Neurospora crassa NCU08339 (Endosomal P24B protein)

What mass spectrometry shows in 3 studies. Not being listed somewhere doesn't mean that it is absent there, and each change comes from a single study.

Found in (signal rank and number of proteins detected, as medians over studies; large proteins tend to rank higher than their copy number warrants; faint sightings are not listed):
  mycelium  #1700 of 3600 (1 study)
  cultured cells  #1900 of 3200 (2 studies, 1500 to 2300)
  conidia  #2300 of 3600 (1 study)